== Proteome of small extracellular vesicles from high-BMI endometrioid endometrial cancer tissue (human) [1-452 of 905] ==

Frozen endometrioid endometrial tumours from patients with a high body mass index were pooled and gently digested with collagenase to release vesicles from the tissue. Small extracellular vesicles were purified from the digest by differential centrifugation followed by size exclusion chromatography, then analysed by label-free data-independent mass spectrometry. Obesity is a major risk factor for this cancer type, and tumour-derived vesicles are being studied as a source of biomarkers.

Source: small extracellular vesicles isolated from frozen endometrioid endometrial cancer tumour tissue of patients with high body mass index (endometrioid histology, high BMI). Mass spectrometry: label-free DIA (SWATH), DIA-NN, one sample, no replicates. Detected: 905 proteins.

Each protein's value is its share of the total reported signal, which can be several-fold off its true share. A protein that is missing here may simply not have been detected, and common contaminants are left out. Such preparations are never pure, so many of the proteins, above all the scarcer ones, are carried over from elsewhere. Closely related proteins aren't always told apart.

1. Galectin-3-binding protein (LGALS3BP); 12%
2. Actin, aortic smooth muscle (ACTA2); 5.5%
3. Actin, cytoplasmic 1 (ACTB); 2.5%
4. Beta-actin-like protein 2 (ACTBL2); 1.9%
5. Interferon-induced transmembrane protein 1 (IFITM1); 1.8%
6. Aminopeptidase N (ANPEP); 1.5%
7. Mucin-1 (MUC1); 1.2%
8. Tubulin beta chain (TUBB); 1%
9. Clathrin heavy chain 1 (CLTC); 0.93%
10. Immunoglobulin heavy constant gamma 1 (IGHG1); 0.91%
11. Hemoglobin subunit beta (HBB); 0.87%
12. Keratin, type I cytoskeletal 19 (KRT19); 0.87%
13. Bone marrow stromal antigen 2 (BST2); 0.86%
14. Moesin (MSN); 0.84%
15. Polymeric immunoglobulin receptor (PIGR); 0.82%
16. Major vault protein (MVP); 0.76%
17. Haptoglobin (HP); 0.67%
18. Clathrin light chain A (CLTA); 0.64%
19. Immunoglobulin heavy constant alpha 1 (IGHA1); 0.59%
20. Collagen alpha-1(XII) chain (COL12A1); 0.58%
21. Beta-2-microglobulin (B2M); 0.58%
22. Aldehyde dehydrogenase, dimeric NADP-preferring (ALDH3A1); 0.57%
23. Calmodulin-1 (CALM1); 0.55%
24. Neutrophil defensin 1 (DEFA1); 0.54%
25. Albumin (ALB); 0.53%
26. HLA class II histocompatibility antigen, DRB1 beta chain (HLA-DRB1); 0.48%
27. IgGFc-binding protein (FCGBP); 0.48%
28. Hemoglobin subunit alpha (HBA1); 0.47%
29. Protein S100-A11 (S100A11); 0.47%
30. Immunoglobulin heavy constant gamma 2 (IGHG2); 0.46%
31. Heat shock protein HSP 90-alpha (HSP90AA1); 0.45%
32. Dipeptidyl peptidase 4 (DPP4); 0.44%
33. Clusterin (CLU); 0.41%
34. Small ribosomal subunit protein eS26 (RPS26); 0.41%
35. Histone H2A type 1 (H2AC11); 0.4%
36. Large ribosomal subunit protein uL4 (RPL4); 0.39%
37. Splicing factor 3B subunit 2 (SF3B2); 0.39%
38. Keratin, type II cytoskeletal 8 (KRT8); 0.38%
39. Large ribosomal subunit protein uL16 (RPL10); 0.38%
40. Collagen alpha-1(IV) chain (COL4A1); 0.38%
41. Prosaposin (PSAP); 0.37%
42. Small ribosomal subunit protein eS4, X isoform (RPS4X); 0.37%
43. Large ribosomal subunit protein eL19 (RPL19); 0.37%
44. Tubulin alpha-1C chain (TUBA1C); 0.37%
45. Endoplasmin (HSP90B1); 0.36%
46. Large ribosomal subunit protein eL13 (RPL13); 0.36%
47. Large ribosomal subunit protein uL30 (RPL7); 0.36%
48. Large ribosomal subunit protein eL6 (RPL6); 0.35%
49. Collagen alpha-2(IV) chain (COL4A2); 0.35%
50. Peptidyl-prolyl cis-trans isomerase B (PPIB); 0.35%
51. Glutathione hydrolase 1 proenzyme (GGT1); 0.35%
52. Keratin, type I cytoskeletal 18 (KRT18); 0.35%
53. Lactadherin (MFGE8); 0.34%
54. Epoxide hydrolase 1 (EPHX1); 0.33%
55. Proteasome subunit alpha type-1 (PSMA1); 0.33%
56. Sortilin (SORT1); 0.33%
57. Large ribosomal subunit protein eL18 (RPL18); 0.33%
58. Endoplasmic reticulum chaperone BiP (HSPA5); 0.32%
59. Myosin-9 (MYH9); 0.32%
60. Nucleolar protein 56 (NOP56); 0.32%
61. Large ribosomal subunit protein eL28 (RPL28); 0.32%
62. Large ribosomal subunit protein eL14 (RPL14); 0.31%
63. Large ribosomal subunit protein uL11 (RPL12); 0.31%
64. Large ribosomal subunit protein uL2 (RPL8); 0.31%
65. Macrophage migration inhibitory factor (MIF); 0.31%
66. Histone H3.1 (H3C1); 0.31%
67. Beta-1,4-galactosyltransferase 1 (B4GALT1); 0.3%
68. Elongation factor 1-alpha 1 (EEF1A1); 0.3%
69. Sulfotransferase 1A1 (SULT1A1); 0.29%
70. Glyceraldehyde-3-phosphate dehydrogenase (GAPDH); 0.29%
71. Histone H4 (H4C1); 0.29%
72. Small ribosomal subunit protein eS6 (RPS6); 0.29%
73. Elongation factor 2 (EEF2); 0.29%
74. Ubiquitin-ribosomal protein eS31 fusion protein (RPS27A); 0.29%
75. Fibrinogen beta chain (FGB); 0.28%
76. Immunoglobulin lambda constant 3 (IGLC3); 0.28%
77. Small ribosomal subunit protein uS15 (RPS13); 0.28%
78. Myosin light polypeptide 6 (MYL6); 0.28%
79. Phosphoglycerate mutase 1 (PGAM1); 0.28%
80. Na(+)/H(+) exchange regulatory cofactor NHE-RF1 (NHERF1); 0.27%
81. Protein disulfide-isomerase A3 (PDIA3); 0.26%
82. Small ribosomal subunit protein uS5 (RPS2); 0.26%
83. RNA-binding protein Raly (RALY); 0.26%
84. Ribose-phosphate pyrophosphokinase 2 (PRPS2); 0.26%
85. Ezrin (EZR); 0.26%
86. Guanine nucleotide-binding protein G(I)/G(S)/G(T) subunit beta-2 (GNB2); 0.26%
87. Heat shock protein HSP 90-beta (HSP90AB1); 0.26%
88. Calreticulin (CALR); 0.26%
89. Histone H2B type 1-M (H2BC14); 0.26%
90. Large ribosomal subunit protein uL3 (RPL3); 0.26%
91. Basement membrane-specific heparan sulfate proteoglycan core protein (HSPG2); 0.26%
92. Myosin light chain 6B (MYL6B); 0.26%
93. Small ribosomal subunit protein uS4 (RPS9); 0.25%
94. Immunoglobulin kappa constant (IGKC); 0.25%
95. Large ribosomal subunit protein eL33 (RPL35A); 0.25%
96. Isoleucine--tRNA ligase, cytoplasmic (IARS1); 0.25%
97. Dolichyl-diphosphooligosaccharide--protein glycosyltransferase subunit 1 (RPN1); 0.25%
98. Large ribosomal subunit protein eL32 (RPL32); 0.24%
99. 14-3-3 protein zeta/delta (YWHAZ); 0.24%
100. Guanine nucleotide-binding protein G(I)/G(S)/G(O) subunit gamma-5 (GNG5); 0.24%
101. Mucin-16 (MUC16); 0.24%
102. Large ribosomal subunit protein eL15 (RPL15); 0.24%
103. Heat shock cognate 71 kDa protein (HSPA8); 0.23%
104. Transitional endoplasmic reticulum ATPase (VCP); 0.23%
105. Protein S100-A6 (S100A6); 0.23%
106. Gelsolin (GSN); 0.23%
107. Protein disulfide-isomerase (P4HB); 0.23%
108. Guanine nucleotide-binding protein G(i) subunit alpha-2 (GNAI2); 0.23%
109. Laminin subunit gamma-1 (LAMC1); 0.22%
110. Keratin, type II cytoskeletal 7 (KRT7); 0.22%
111. Myosin regulatory light chain 12B (MYL12B); 0.22%
112. Cytoplasmic dynein 1 heavy chain 1 (DYNC1H1); 0.22%
113. 5'-nucleotidase (NT5E); 0.21%
114. HLA class I histocompatibility antigen, A alpha chain (HLA-A); 0.21%
115. Versican core protein (VCAN); 0.21%
116. Small ribosomal subunit protein uS9 (RPS16); 0.21%
117. Actin-related protein 2/3 complex subunit 4 (ARPC4); 0.19%
118. Phosphoglycerate kinase 1 (PGK1); 0.19%
119. Actin-related protein 3 (ACTR3); 0.19%
120. Ribose-phosphate pyrophosphokinase 1 (PRPS1); 0.19%
121. Tenascin (TNC); 0.19%
122. Prostasin (PRSS8); 0.19%
123. Mucin-5B (MUC5B); 0.18%
124. CD59 glycoprotein (CD59); 0.18%
125. Annexin A2 (ANXA2); 0.18%
126. HLA class I histocompatibility antigen, B alpha chain (HLA-B); 0.18%
127. Large ribosomal subunit protein P2 (RPLP2); 0.18%
128. Actin-related protein 2/3 complex subunit 3 (ARPC3); 0.18%
129. Plasma protease C1 inhibitor (SERPING1); 0.17%
130. Protein disulfide-isomerase A6 (PDIA6); 0.17%
131. Cell adhesion molecule CEACAM1 (CEACAM1); 0.17%
132. Fructose-bisphosphate aldolase A (ALDOA); 0.17%
133. Acid sphingomyelinase-like phosphodiesterase 3b (SMPDL3B); 0.17%
134. POTE ankyrin domain family member I (POTEI); 0.17%
135. Complement C4-A (C4A); 0.17%
136. Actin-related protein 2/3 complex subunit 5 (ARPC5); 0.17%
137. Ceruloplasmin (CP); 0.16%
138. Large ribosomal subunit protein eL31 (RPL31); 0.16%
139. Alpha-2-macroglobulin (A2M); 0.16%
140. Antileukoproteinase (SLPI); 0.16%
141. Proteasome subunit alpha type-3 (PSMA3); 0.16%
142. T-complex protein 1 subunit theta (CCT8); 0.16%
143. Podocalyxin (PODXL); 0.16%
144. Tripeptidyl-peptidase 2 (TPP2); 0.16%
145. Peroxiredoxin-1 (PRDX1); 0.16%
146. Collagen alpha-3(VI) chain (COL6A3); 0.16%
147. Proteasome subunit alpha type-6 (PSMA6); 0.16%
148. Large ribosomal subunit protein eL8 (RPL7A); 0.16%
149. Annexin A5 (ANXA5); 0.16%
150. Immunoglobulin heavy constant gamma 3 (IGHG3); 0.16%
151. Membrane-associated progesterone receptor component 1 (PGRMC1); 0.15%
152. PDZ and LIM domain protein 5 (PDLIM5); 0.15%
153. Actin, cytoplasmic 2 (ACTG1); 0.15%
154. Pyruvate kinase PKM (PKM); 0.15%
155. Large ribosomal subunit protein eL27 (RPL27); 0.15%
156. Fibrinogen gamma chain (FGG); 0.15%
157. Immunoglobulin lambda-like polypeptide 5 (IGLL5); 0.15%
158. Large ribosomal subunit protein uL15 (RPL27A); 0.15%
159. Cathepsin B (CTSB); 0.15%
160. Nucleoside diphosphate kinase B (NME2); 0.14%
161. Glutathione S-transferase P (GSTP1); 0.14%
162. Long-chain-fatty-acid--CoA ligase 4 (ACSL4); 0.14%
163. 14-3-3 protein gamma (YWHAG); 0.14%
164. Proteasome subunit alpha type-7 (PSMA7); 0.14%
165. Sodium/potassium-transporting ATPase subunit alpha-1 (ATP1A1); 0.14%
166. Catechol O-methyltransferase (COMT); 0.14%
167. Ras-related protein Rab-11A (RAB11A); 0.14%
168. Ras-related protein Rab-1A (RAB1A); 0.14%
169. Stomatin (STOM); 0.14%
170. Leucine-rich PPR motif-containing protein, mitochondrial (LRPPRC); 0.13%
171. Vimentin (VIM); 0.13%
172. HLA class II histocompatibility antigen, DR alpha chain (HLA-DRA); 0.13%
173. T-complex protein 1 subunit epsilon (CCT5); 0.13%
174. Large ribosomal subunit protein uL18 (RPL5); 0.13%
175. Large ribosomal subunit protein uL1 (RPL10A); 0.13%
176. Proteasome subunit beta type-1 (PSMB1); 0.13%
177. Fibrinogen alpha chain (FGA); 0.13%
178. Unconventional myosin-VI (MYO6); 0.13%
179. Sorbitol dehydrogenase (SORD); 0.13%
180. Galectin-3 (LGALS3); 0.12%
181. T-complex protein 1 subunit beta (CCT2); 0.12%
182. Prominin-1 (PROM1); 0.12%
183. Guanine nucleotide-binding protein G(I)/G(S)/G(O) subunit gamma-12 (GNG12); 0.12%
184. Large ribosomal subunit protein eL30 (RPL30); 0.12%
185. Spectrin beta chain, non-erythrocytic 1 (SPTBN1); 0.12%
186. Proteasome subunit beta type-10 (PSMB10); 0.12%
187. Cofilin-1 (CFL1); 0.12%
188. Large ribosomal subunit protein uL13 (RPL13A); 0.12%
189. Proteasome subunit alpha type-4 (PSMA4); 0.12%
190. Complement C3 (C3); 0.12%
191. Ubiquitin-like protein ISG15 (ISG15); 0.12%
192. Phosphoribosyl pyrophosphate synthase-associated protein 2 (PRPSAP2); 0.12%
193. Proteasome subunit beta type-9 (PSMB9); 0.12%
194. T-complex protein 1 subunit delta (CCT4); 0.12%
195. 26S proteasome non-ATPase regulatory subunit 11 (PSMD11); 0.12%
196. Ferritin light chain (FTL); 0.12%
197. Tubulin alpha-4A chain (TUBA4A); 0.11%
198. Immunoglobulin heavy constant mu (IGHM); 0.11%
199. cont; 0.11%
200. Profilin-1 (PFN1); 0.11%
201. Small ribosomal subunit protein uS17 (RPS11); 0.11%
202. Matrilin-2 (MATN2); 0.11%
203. Heat shock protein beta-1 (HSPB1); 0.11%
204. ADP/ATP translocase 2 (SLC25A5); 0.11%
205. DNA-dependent protein kinase catalytic subunit (PRKDC); 0.11%
206. T-complex protein 1 subunit gamma (CCT3); 0.11%
207. Large ribosomal subunit protein eL21 (RPL21); 0.11%
208. Proteasome subunit beta type-6 (PSMB6); 0.11%
209. Large ribosomal subunit protein uL10 (RPLP0); 0.11%
210. Annexin A1 (ANXA1); 0.11%
211. T-complex protein 1 subunit alpha (TCP1); 0.11%
212. Complement C1q subcomponent subunit B (C1QB); 0.11%
213. Beta-centractin (ACTR1B); 0.1%
214. Polyadenylate-binding protein (PABPC1); 0.1%
215. Spectrin alpha chain, non-erythrocytic 1 (SPTAN1); 0.1%
216. Alpha-enolase (ENO1); 0.1%
217. ATP synthase F(1) complex subunit beta, mitochondrial (ATP5F1B); 0.1%
218. L-lactate dehydrogenase B chain (LDHB); 0.099%
219. Ras-related C3 botulinum toxin substrate 1 (RAC1); 0.098%
220. T-complex protein 1 subunit eta (CCT7); 0.098%
221. Clathrin light chain B (CLTB); 0.098%
222. Lysosome-associated membrane glycoprotein 2 (LAMP2); 0.098%
223. Complement factor H (CFH); 0.098%
224. UDP-glucose:glycoprotein glucosyltransferase 1 (UGGT1); 0.094%
225. Laminin subunit beta-2 (LAMB2); 0.093%
226. Chloride intracellular channel protein 1 (CLIC1); 0.093%
227. Laminin subunit alpha-5 (LAMA5); 0.093%
228. Fibronectin (FN1); 0.091%
229. Talin-1 (TLN1); 0.091%
230. L-lactate dehydrogenase A chain (LDHA); 0.09%
231. cAMP-dependent protein kinase type I-alpha regulatory subunit (PRKAR1A); 0.09%
232. Triosephosphate isomerase (TPI1); 0.089%
233. Alpha-actinin-4 (ACTN4); 0.089%
234. Small ribosomal subunit protein eS8 (RPS8); 0.089%
235. Prelamin-A/C (LMNA); 0.089%
236. Fibrillin-1 (FBN1); 0.088%
237. Ras-related protein Rap-1b (RAP1B); 0.087%
238. Filamin-A (FLNA); 0.087%
239. Neutral alpha-glucosidase AB (GANAB); 0.086%
240. Putative small nuclear ribonucleoprotein G-like protein 15 (SNRPGP15); 0.084%
241. Proteasome subunit beta type-4 (PSMB4); 0.084%
242. Laminin subunit alpha-1 (LAMA1); 0.084%
243. Prostaglandin F2 receptor negative regulator (PTGFRN); 0.083%
244. Proteasome subunit alpha type-2 (PSMA2); 0.083%
245. Ras-related protein Rab-8A (RAB8A); 0.083%
246. Vitronectin (VTN); 0.081%
247. Protein disulfide-isomerase A4 (PDIA4); 0.08%
248. Large ribosomal subunit protein uL6 (RPL9); 0.08%
249. Small ribosomal subunit protein uS3 (RPS3); 0.078%
250. Integrin beta-1 (ITGB1); 0.077%
251. Actin-related protein 2/3 complex subunit 5-like protein (ARPC5L); 0.077%
252. Alpha-1-antitrypsin (SERPINA1); 0.077%
253. Actin-related protein 2 (ACTR2); 0.075%
254. Unconventional myosin-Ic (MYO1C); 0.075%
255. Band 3 anion transport protein (SLC4A1); 0.074%
256. Actin-related protein 2/3 complex subunit 2 (ARPC2); 0.074%
257. Small ribosomal subunit protein uS8 (RPS15A); 0.074%
258. Apolipoprotein E (APOE); 0.074%
259. X-ray repair cross-complementing protein 6 (XRCC6); 0.073%
260. Secreted frizzled-related protein 2 (SFRP2); 0.073%
261. EMILIN-1 (EMILIN1); 0.073%
262. Golgi-associated plant pathogenesis-related protein 1 (GLIPR2); 0.073%
263. Transmembrane emp24 domain-containing protein 10 (TMED10); 0.072%
264. Fibulin-1 (FBLN1); 0.072%
265. Peptidyl-prolyl cis-trans isomerase A (PPIA); 0.072%
266. Alkaline phosphatase, germ cell type (ALPG); 0.071%
267. Polypeptide N-acetylgalactosaminyltransferase 2 (GALNT2); 0.071%
268. Galectin-1 (LGALS1); 0.071%
269. Leukocyte surface antigen CD47 (CD47); 0.071%
270. Syntenin-1 (SDCBP); 0.07%
271. Sulfhydryl oxidase 1 (QSOX1); 0.07%
272. X-ray repair cross-complementing protein 5 (XRCC5); 0.069%
273. Alkaline phosphatase, tissue-nonspecific isozyme (ALPL); 0.069%
274. 2',3'-cyclic-nucleotide 3'-phosphodiesterase (CNP); 0.068%
275. Flotillin-2 (FLOT2); 0.068%
276. Transferrin receptor protein 1 (TFRC); 0.068%
277. Interferon-induced GTP-binding protein Mx1 (MX1); 0.067%
278. Small ribosomal subunit protein uS13 (RPS18); 0.067%
279. Guanine nucleotide-binding protein G(I)/G(S)/G(T) subunit beta-1 (GNB1); 0.067%
280. Ectonucleotide pyrophosphatase/phosphodiesterase family member 3 (ENPP3); 0.067%
281. Proteasome subunit beta type-8 (PSMB8); 0.066%
282. Transmembrane emp24 domain-containing protein 9 (TMED9); 0.066%
283. Small nuclear ribonucleoprotein-associated proteins B and B' (SNRPB); 0.066%
284. Small ribosomal subunit protein uS12 (RPS23); 0.066%
285. Aldo-keto reductase family 1 member C3 (AKR1C3); 0.066%
286. Carbonyl reductase [NADPH] 1 (CBR1); 0.066%
287. Basigin (BSG); 0.066%
288. 2'-5'-oligoadenylate synthase 3 (OAS3); 0.064%
289. Calcyphosin (CAPS); 0.064%
290. Adenosylhomocysteinase (AHCY); 0.064%
291. CD9 antigen (CD9); 0.063%
292. Large ribosomal subunit protein uL24 (RPL26); 0.063%
293. Transaldolase (TALDO1); 0.063%
294. WD repeat-containing protein 1 (WDR1); 0.062%
295. Integrin beta-4 (ITGB4); 0.061%
296. Rab GDP dissociation inhibitor beta (GDI2); 0.061%
297. Laminin subunit beta-1 (LAMB1); 0.061%
298. Heat shock 70 kDa protein 1A (HSPA1A); 0.06%
299. Tumor-associated calcium signal transducer 2 (TACSTD2); 0.06%
300. Peroxiredoxin-6 (PRDX6); 0.059%
301. Dynein light chain roadblock-type 1 (DYNLRB1); 0.059%
302. Large ribosomal subunit protein eL20 (RPL18A); 0.057%
303. Large ribosomal subunit protein eL29 (RPL29); 0.057%
304. Proteasome activator complex subunit 1 (PSME1); 0.056%
305. Proteasome subunit alpha type-5 (PSMA5); 0.055%
306. Coatomer subunit beta' (COPB2); 0.055%
307. Dihydrolipoyllysine-residue succinyltransferase component of 2-oxoglutarate dehydrogenase complex, mitochondrial (DLST); 0.055%
308. Dolichyl-diphosphooligosaccharide--protein glycosyltransferase subunit MAGT1 (MAGT1); 0.054%
309. Eukaryotic translation initiation factor 3 subunit F (EIF3F); 0.054%
310. Lysosome-associated membrane glycoprotein 1 (LAMP1); 0.053%
311. Poly(rC)-binding protein 2 (PCBP2); 0.053%
312. Cytosolic non-specific dipeptidase (CNDP2); 0.053%
313. T-complex protein 1 subunit zeta (CCT6A); 0.052%
314. Desmoplakin (DSP); 0.052%
315. Plectin (PLEC); 0.052%
316. Deoxyribose-phosphate aldolase (DERA); 0.052%
317. Threonine--tRNA ligase 1, cytoplasmic (TARS1); 0.051%
318. Peroxiredoxin-2 (PRDX2); 0.051%
319. Nicastrin (NCSTN); 0.051%
320. Small ribosomal subunit protein eS12 (RPS12); 0.051%
321. Golgin subfamily B member 1 (GOLGB1); 0.05%
322. Antigen peptide transporter 2 (TAP2); 0.05%
323. Trifunctional enzyme subunit beta, mitochondrial (HADHB); 0.05%
324. UDP-glucose 6-dehydrogenase (UGDH); 0.05%
325. Plasminogen (PLG); 0.05%
326. Proteasome subunit beta type-2 (PSMB2); 0.05%
327. Tubulin beta-3 chain (TUBB3); 0.05%
328. Tubulointerstitial nephritis antigen-like (TINAGL1); 0.05%
329. Tyrosine-protein kinase Lyn (LYN); 0.049%
330. Unconventional myosin-Id (MYO1D); 0.048%
331. Alpha-actinin-1 (ACTN1); 0.048%
332. 26S proteasome non-ATPase regulatory subunit 14 (PSMD14); 0.048%
333. Voltage-gated potassium channel subunit beta-2 (KCNAB2); 0.048%
334. Complement decay-accelerating factor (CD55); 0.048%
335. Lamin-B1 (LMNB1); 0.047%
336. Cytosolic phospholipase A2 (PLA2G4A); 0.047%
337. Cytoplasmic dynein 1 intermediate chain 2 (DYNC1I2); 0.047%
338. Vesicular integral-membrane protein VIP36 (LMAN2); 0.047%
339. Hemoglobin subunit delta (HBD); 0.047%
340. RuvB-like 2 (RUVBL2); 0.046%
341. Ras-related protein Ral-B (RALB); 0.046%
342. Septin-7 (SEPTIN7); 0.046%
343. Cathepsin D (CTSD); 0.046%
344. Tubulin beta-4B chain (TUBB4B); 0.045%
345. 60 kDa heat shock protein, mitochondrial (HSPD1); 0.045%
346. Glypican-4 (GPC4); 0.045%
347. Proteasome subunit beta type-3 (PSMB3); 0.044%
348. Pyridoxal-dependent decarboxylase domain-containing protein 1 (PDXDC1); 0.044%
349. Flotillin-1 (FLOT1); 0.044%
350. Chloride intracellular channel protein 4 (CLIC4); 0.044%
351. Small ribosomal subunit protein eS1 (RPS3A); 0.044%
352. C4b-binding protein alpha chain (C4BPA); 0.043%
353. CD44 antigen (CD44); 0.043%
354. Agrin (AGRN); 0.043%
355. Vinculin (VCL); 0.043%
356. Large ribosomal subunit protein uL5 (RPL11); 0.043%
357. Macrophage-capping protein (CAPG); 0.043%
358. Protein ERGIC-53 (LMAN1); 0.042%
359. Filamin-B (FLNB); 0.042%
360. Heterogeneous nuclear ribonucleoprotein U (HNRNPU); 0.042%
361. Polypeptide N-acetylgalactosaminyltransferase 3 (GALNT3); 0.042%
362. Tropomyosin alpha-3 chain (TPM3); 0.041%
363. Cell division control protein 42 homolog (CDC42); 0.041%
364. Protein MAL2 (MAL2); 0.041%
365. Cation-dependent mannose-6-phosphate receptor (M6PR); 0.041%
366. Eukaryotic initiation factor 4A-I (EIF4A1); 0.041%
367. Early endosome antigen 1 (EEA1); 0.04%
368. Na(+)/H(+) exchange regulatory cofactor NHE-RF2 (NHERF2); 0.04%
369. Poly(rC)-binding protein 1 (PCBP1); 0.04%
370. Ribosome-binding protein 1 (RRBP1); 0.04%
371. Complement C1q subcomponent subunit C (C1QC); 0.039%
372. Apolipoprotein A-I (APOA1); 0.039%
373. Cation-independent mannose-6-phosphate receptor (IGF2R); 0.039%
374. Annexin A4 (ANXA4); 0.039%
375. Anterior gradient protein 2 homolog (AGR2); 0.039%
376. Synaptogyrin-2 (SYNGR2); 0.039%
377. Guanine nucleotide-binding protein G(i) subunit alpha-3 (GNAI3); 0.039%
378. Bifunctional glutamate/proline--tRNA ligase (EPRS1); 0.038%
379. Large ribosomal subunit protein uL22 (RPL17); 0.038%
380. Prolyl 4-hydroxylase subunit alpha-1 (P4HA1); 0.038%
381. Syntaxin-binding protein 2 (STXBP2); 0.038%
382. Protein mono-ADP-ribosyltransferase PARP4 (PARP4); 0.037%
383. Serotransferrin (TF); 0.037%
384. 26S proteasome regulatory subunit 10B (PSMC6); 0.037%
385. Galectin-9 (LGALS9); 0.036%
386. Coatomer subunit alpha (COPA); 0.036%
387. Scavenger receptor cysteine-rich domain-containing protein DMBT1 (DMBT1); 0.036%
388. U2 small nuclear ribonucleoprotein A' (SNRPA1); 0.036%
389. Coatomer subunit delta (ARCN1); 0.035%
390. B-cell receptor-associated protein 31 (BCAP31); 0.035%
391. Endoplasmic reticulum resident protein 44 (ERP44); 0.035%
392. Small ribosomal subunit protein uS10 (RPS20); 0.034%
393. Eukaryotic translation initiation factor 3 subunit B (EIF3B); 0.034%
394. GTPase NRas (NRAS); 0.034%
395. Apolipoprotein B-100 (APOB); 0.034%
396. V-type proton ATPase subunit B, brain isoform (ATP6V1B2); 0.034%
397. Laminin subunit alpha-3 (LAMA3); 0.034%
398. Cytosol aminopeptidase (LAP3); 0.034%
399. Ras-related protein Rab-35 (RAB35); 0.034%
400. Isocitrate dehydrogenase [NADP] cytoplasmic (IDH1); 0.033%
401. 14-3-3 protein beta/alpha (YWHAB); 0.033%
402. Signal peptidase complex subunit 2 (SPCS2); 0.033%
403. Phosphoribosyl pyrophosphate synthase-associated protein 1 (PRPSAP1); 0.033%
404. Aspartate--tRNA ligase, cytoplasmic (DARS1); 0.033%
405. Annexin A6 (ANXA6); 0.033%
406. Plastin-2 (LCP1); 0.033%
407. AP-1 complex subunit beta-1 (AP1B1); 0.032%
408. Septin-9 (SEPTIN9); 0.032%
409. Transforming protein RhoA (RHOA); 0.032%
410. Parkinson disease protein 7 (PARK7); 0.032%
411. Small ribosomal subunit protein eS27 (RPS27); 0.032%
412. Protein FAM3C (FAM3C); 0.032%
413. Plasma membrane calcium-transporting ATPase 4 (ATP2B4); 0.032%
414. 14-3-3 protein epsilon (YWHAE); 0.032%
415. Secretory carrier-associated membrane protein 3 (SCAMP3); 0.032%
416. Malate dehydrogenase, cytoplasmic (MDH1); 0.032%
417. Glutamine--fructose-6-phosphate aminotransferase [isomerizing] 1 (GFPT1); 0.032%
418. Myosin-11 (MYH11); 0.031%
419. Kinectin (KTN1); 0.031%
420. Immunoglobulin heavy variable 3-72 (IGHV3-72); 0.031%
421. Vesicle-associated membrane protein-associated protein A (VAPA); 0.031%
422. Lysosome membrane protein 2 (SCARB2); 0.03%
423. Charged multivesicular body protein 4b (CHMP4B); 0.03%
424. Immunoglobulin superfamily member 8 (IGSF8); 0.03%
425. Tapasin (TAPBP); 0.03%
426. Leukotriene A-4 hydrolase (LTA4H); 0.03%
427. Eukaryotic translation initiation factor 3 subunit A (EIF3A); 0.03%
428. Coatomer subunit beta (COPB1); 0.03%
429. Synaptic vesicle membrane protein VAT-1 homolog (VAT1); 0.029%
430. Immunoglobulin heavy constant gamma 4 (IGHG4); 0.029%
431. Ras-related protein Rab-6A (RAB6A); 0.029%
432. F-actin-capping protein subunit alpha-1 (CAPZA1); 0.029%
433. 26S proteasome non-ATPase regulatory subunit 6 (PSMD6); 0.029%
434. Peroxiredoxin-4 (PRDX4); 0.029%
435. C3/C5 convertase (B4E1Z4); 0.028%
436. Beta-2-glycoprotein 1 (APOH); 0.028%
437. Kinesin-1 heavy chain (KIF5B); 0.028%
438. 26S proteasome regulatory subunit 8 (PSMC5); 0.028%
439. ADP-ribosylation factor 3 (ARF3); 0.028%
440. ATP-dependent RNA helicase DDX3X (DDX3X); 0.028%
441. Retinol-binding protein 1 (RBP1); 0.028%
442. Protein-glutamine gamma-glutamyltransferase 2 (TGM2); 0.028%
443. Epithelial cell adhesion molecule (EPCAM); 0.027%
444. 6-phosphogluconate dehydrogenase, decarboxylating (PGD); 0.027%
445. Drebrin (DBN1); 0.027%
446. Actin-related protein 2/3 complex subunit 1B (ARPC1B); 0.027%
447. Alpha-1-antichymotrypsin (SERPINA3); 0.027%
448. ATP synthase F(1) complex subunit alpha, mitochondrial (ATP5F1A); 0.027%
449. Glucose-6-phosphate isomerase (GPI); 0.027%
450. RuvB-like 1 (RUVBL1); 0.027%
451. Apolipoprotein A-II (APOA2); 0.027%
452. IST1 homolog (IST1); 0.027%

Galectin-3-binding protein leads the list, and other vesicle-associated proteins such as mucin-1, BST2, clathrin, major vault protein and syntenin-1 are also detected, consistent with an extracellular vesicle preparation. Haemoglobin, albumin, haptoglobin, immunoglobulins and neutrophil defensin are also present, reflecting blood within the tumour tissue and soluble proteins that co-purify with vesicles during size exclusion. Smooth muscle actin ranks high, which may partly reflect stromal or myometrial tissue, though actin isoforms share many peptides.